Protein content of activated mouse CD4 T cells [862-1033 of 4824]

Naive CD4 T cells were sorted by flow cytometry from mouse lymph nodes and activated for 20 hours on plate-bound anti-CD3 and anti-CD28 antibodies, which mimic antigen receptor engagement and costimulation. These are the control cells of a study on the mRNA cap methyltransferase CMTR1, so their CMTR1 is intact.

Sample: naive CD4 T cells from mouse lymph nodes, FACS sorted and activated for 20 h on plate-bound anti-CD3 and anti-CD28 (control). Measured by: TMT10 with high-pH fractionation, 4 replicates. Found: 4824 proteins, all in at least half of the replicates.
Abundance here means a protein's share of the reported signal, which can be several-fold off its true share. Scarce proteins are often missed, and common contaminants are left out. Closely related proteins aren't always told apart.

rank	symbol	name	abundance (%)
862	Stat3	Signal transducer and activator of transcription 3	0.031
863	Uchl3/Uchl4	Ubiquitin carboxyl-terminal hydrolase isozyme L3	0.031
864	Lig3	DNA ligase 3	0.031
865	Hars1	Histidine--tRNA ligase, cytoplasmic	0.031
866	Cpsf3	Cleavage and polyadenylation specificity factor subunit 3	0.031
867	Xpo6	Exportin-6	0.03
868	Trmt2a	tRNA (uracil-5-)-methyltransferase homolog A	0.03
869	Cmtr1	Cap-specific mRNA (nucleoside-2'-O-)-methyltransferase 1	0.03
870	Exosc2	Exosome complex component RRP4	0.03
871	Tbc1d15	TBC1 domain family member 15	0.03
872	Aco1	Cytoplasmic aconitate hydratase	0.03
873	Cstf3	Cleavage stimulation factor subunit 3	0.03
874	Ppib	Peptidyl-prolyl cis-trans isomerase B	0.03
875	Ddx56	Probable ATP-dependent RNA helicase DDX56	0.03
876	Slc25a11	Mitochondrial 2-oxoglutarate/malate carrier protein	0.03
877	Rpl27a	Large ribosomal subunit protein uL15	0.03
878	Psmd13	26S proteasome non-ATPase regulatory subunit 13	0.03
879	Tubb4b/Tubb4a	Tubulin beta-4B chain	0.03
880	Eif3m	Eukaryotic translation initiation factor 3 subunit M	0.03
881	Lancl1	Glutathione S-transferase LANCL1	0.03
882	Tra2a	Transformer-2 protein homolog alpha	0.03
883	Gtf2b	Transcription initiation factor IIB	0.03
884	Cbl	E3 ubiquitin-protein ligase CBL	0.03
885	Rbm8a	RNA-binding protein 8A	0.03
886	Sympk	Symplekin	0.03
887	Atm	Serine-protein kinase ATM	0.03
888	Gsn	Gelsolin	0.03
889	Gnas	Guanine nucleotide-binding protein G(s) subunit alpha isoforms short	0.03
890	Emc2	ER membrane protein complex subunit 2	0.03
891	Ppm1g	Protein phosphatase 1G	0.03
892	Ppp5c	Serine/threonine-protein phosphatase 5	0.03
893	Stk4	Serine/threonine-protein kinase 4	0.03
894	Idh3a	Isocitrate dehydrogenase [NAD] subunit alpha, mitochondrial	0.03
895	Stim1	Stromal interaction molecule 1	0.03
896	Tbk1	Serine/threonine-protein kinase TBK1	0.03
897	Pnn	Pinin	0.03
898	Usp25	Ubiquitin carboxyl-terminal hydrolase 25	0.03
899	Crnkl1	Crooked neck-like protein 1	0.03
900	Aarsd1	Alanyl-tRNA editing protein Aarsd1	0.03
901	Rfc3	Replication factor C subunit 3	0.03
902	Uba6	Ubiquitin-like modifier-activating enzyme 6	0.03
903	Ralgapa1	Ral GTPase-activating protein subunit alpha-1	0.03
904	Prpf19	Pre-mRNA-processing factor 19	0.03
905	Aatf	Protein AATF	0.03
906	Acad9	Complex I assembly factor ACAD9, mitochondrial	0.029
907	Tex10	Testis-expressed protein 10	0.029
908	Ppp6r1	Serine/threonine-protein phosphatase 6 regulatory subunit 1	0.029
909	P4hb	Protein disulfide-isomerase	0.029
910	Farsa	Phenylalanine--tRNA ligase alpha subunit	0.029
911	Psmd9	26S proteasome non-ATPase regulatory subunit 9	0.029
912	Rbm19	Probable RNA-binding protein 19	0.029
913	Psmb6	Proteasome subunit beta type-6	0.029
914	Kdm2b	Lysine-specific demethylase 2B	0.029
915	Eif2b4	Translation initiation factor eIF2B subunit delta	0.029
916	Plcg1	1-phosphatidylinositol 4,5-bisphosphate phosphodiesterase gamma-1	0.029
917	Ndufa9	NADH dehydrogenase [ubiquinone] 1 alpha subcomplex subunit 9, mitochondrial	0.029
918	Sae1	SUMO-activating enzyme subunit 1	0.029
919	Man2a1	Alpha-mannosidase 2	0.029
920	Ctdp1	RNA polymerase II subunit A C-terminal domain phosphatase	0.029
921	Letm1	Mitochondrial proton/calcium exchanger protein	0.029
922	Rrm2	Ribonucleoside-diphosphate reductase subunit M2	0.029
923	Rrs1	Ribosome biogenesis regulatory protein homolog	0.029
924	Isyna1	Inositol-3-phosphate synthase 1	0.029
925	Tsn	Translin	0.029
926	Arhgap25	Rho GTPase-activating protein 25	0.029
927	Rars2	Probable arginine--tRNA ligase, mitochondrial	0.029
928	Tpi1	Triosephosphate isomerase	0.029
929	Oxct1	Succinyl-CoA:3-ketoacid coenzyme A transferase 1, mitochondrial	0.029
930	G6pdx	Glucose-6-phosphate 1-dehydrogenase X	0.029
931	Yars2	Tyrosine--tRNA ligase, mitochondrial	0.029
932	Setd2	Histone-lysine N-methyltransferase SETD2	0.029
933	Idh2	Isocitrate dehydrogenase [NADP], mitochondrial	0.029
934	Dhx29	ATP-dependent RNA helicase DHX29	0.029
935	Swap70	Switch-associated protein 70	0.029
936	Vasp	Vasodilator-stimulated phosphoprotein	0.029
937	Ttll12	Tubulin--tyrosine ligase-like protein 12	0.029
938	Mrpl39	Large ribosomal subunit protein mL39	0.029
939	Paf1	RNA polymerase II-associated factor 1 homolog	0.029
940	Uba3	NEDD8-activating enzyme E1 catalytic subunit	0.029
941	Dph5	Diphthine methyl ester synthase	0.029
942	Pitpna	Phosphatidylinositol transfer protein alpha isoform	0.028
943	Spcs2	Signal peptidase complex subunit 2	0.028
944	Ints7	Integrator complex subunit 7	0.028
945	Mapk1	Mitogen-activated protein kinase 1	0.028
946	Sbno1	Protein strawberry notch homolog 1	0.028
947	Smc6	Structural maintenance of chromosomes protein 6	0.028
948	Etf1	Eukaryotic peptide chain release factor subunit 1	0.028
949	Arrb2	Beta-arrestin-2	0.028
950	Ylpm1	YLP motif-containing protein 1	0.028
951	Stx6	Syntaxin-6	0.028
952	Pus7l	Pseudouridylate synthase PUS7L	0.028
953	Abcb1b/Abcb1a	ATP-dependent translocase ABCB1	0.028
954	Fxr1	RNA-binding protein FXR1	0.028
955	Noc2l	Nucleolar complex protein 2 homolog	0.028
956	Srpk1	SRSF protein kinase 1	0.028
957	Tap1	Antigen peptide transporter 1	0.028
958	Exosc7	Exosome complex exonuclease RRP42	0.028
959	Ap3b1	AP-3 complex subunit beta-1	0.028
960	Xpot	Exportin-T	0.028
961	Slk	STE20-like serine/threonine-protein kinase	0.028
962	Arf2/Arf1/Arf3	ADP-ribosylation factor 2	0.028
963	Hm13	Signal peptide peptidase	0.028
964	Prkaa1	5'-AMP-activated protein kinase catalytic subunit alpha-1	0.028
965	Rbck1	RanBP-type and C3HC4-type zinc finger-containing protein 1	0.028
966	Ankrd44	Serine/threonine-protein phosphatase 6 regulatory ankyrin repeat subunit B	0.028
967	Aifm1	Apoptosis-inducing factor 1, mitochondrial	0.028
968	Dnttip2	Deoxynucleotidyltransferase terminal-interacting protein 2	0.028
969	Sucla2	Succinate--CoA ligase [ADP-forming] subunit beta, mitochondrial	0.028
970	Metap1	Methionine aminopeptidase 1	0.028
971	Hcls1	Hematopoietic lineage cell-specific protein	0.028
972	Smpd4	Sphingomyelin phosphodiesterase 4	0.028
973	Dpysl2	Dihydropyrimidinase-related protein 2	0.028
974	Coro1c	Coronin-1C	0.028
975	Kif11	Kinesin-like protein KIF11	0.028
976	Nup85	Nuclear pore complex protein Nup85	0.028
977	Rab21	Ras-related protein Rab-21	0.028
978	Myo9b	Unconventional myosin-IXb	0.028
979	Ccm2	Cerebral cavernous malformations protein 2 homolog	0.028
980	Tubg1/Tubg2	Tubulin gamma-1 chain	0.028
981	Setdb1	Histone-lysine N-methyltransferase SETDB1	0.028
982	Rfc4	Replication factor C subunit 4	0.028
983	Cebpz	CCAAT/enhancer-binding protein zeta	0.028
984	Tpm4	Tropomyosin alpha-4 chain	0.028
985	Ruvbl1	RuvB-like 1	0.028
986	Ly9	T-lymphocyte surface antigen Ly-9	0.027
987	Gmip	GEM-interacting protein	0.027
988	Ncbp2	Nuclear cap-binding protein subunit 2	0.027
989	Gfpt1	Glutamine--fructose-6-phosphate aminotransferase [isomerizing] 1	0.027
990	Rraga/Rragb	Ras-related GTP-binding protein A	0.027
991	Prps1	Ribose-phosphate pyrophosphokinase 1	0.027
992	Idh3g	Isocitrate dehydrogenase [NAD] subunit gamma 1, mitochondrial	0.027
993	Phf5a	PHD finger-like domain-containing protein 5A	0.027
994	Utp6	U3 small nucleolar RNA-associated protein 6 homolog	0.027
995	Fdxr	NADPH:adrenodoxin oxidoreductase, mitochondrial	0.027
996	Kcnab2	Voltage-gated potassium channel subunit beta-2	0.027
997	Wdr46	WD repeat-containing protein 46	0.027
998	Copg2	Coatomer subunit gamma-2	0.027
999	Pes1	Pescadillo homolog	0.027
1000	Qtrt2	Queuine tRNA-ribosyltransferase accessory subunit 2	0.027
1001	Mecp2	Methyl-CpG-binding protein 2	0.027
1002	Tmem43	Transmembrane protein 43	0.027
1003	Bdh1	D-beta-hydroxybutyrate dehydrogenase, mitochondrial	0.027
1004	Ccdc22	Coiled-coil domain-containing protein 22	0.027
1005	Vps11	Vacuolar protein sorting-associated protein 11 homolog	0.027
1006	Git1	ARF GTPase-activating protein GIT1	0.027
1007	Vps26b	Vacuolar protein sorting-associated protein 26B	0.027
1008	Msto1	Protein misato homolog 1	0.027
1009	Ctnnbl1	Beta-catenin-like protein 1	0.027
1010	Prkdc	DNA-dependent protein kinase catalytic subunit	0.027
1011	Rbm34	RNA-binding protein 34	0.027
1012	Rassf2	Ras association domain-containing protein 2	0.027
1013	Uba2	SUMO-activating enzyme subunit 2	0.027
1014	Prrc2a	Protein PRRC2A	0.027
1015	Kdm2a	Lysine-specific demethylase 2A	0.027
1016	Bccip	BRCA2 and CDKN1A-interacting protein	0.027
1017	Rps6ka3	Ribosomal protein S6 kinase alpha-3	0.027
1018	Sfxn3	Sideroflexin-3	0.027
1019	Ncor1	Nuclear receptor corepressor 1	0.027
1020	Git2	ARF GTPase-activating protein GIT2	0.027
1021	Pwp1	Periodic tryptophan protein 1 homolog	0.027
1022	Psma3	Proteasome subunit alpha type-3	0.027
1023	Rps21	Small ribosomal subunit protein eS21	0.027
1024	Rnh1	Ribonuclease inhibitor	0.027
1025	Rfc2	Replication factor C subunit 2	0.027
1026	Tbc1d1	TBC1 domain family member 1	0.027
1027	Sec13	Protein SEC13 homolog	0.027
1028	Sec22b	Vesicle-trafficking protein SEC22b	0.027
1029	Adprs	ADP-ribosylhydrolase ARH3	0.027
1030	Mtch2	Mitochondrial carrier homolog 2	0.027
1031	Ubxn1	UBX domain-containing protein 1	0.027
1032	Fdps	Farnesyl pyrophosphate synthase	0.026
1033	Dcps	m7GpppX diphosphatase	0.026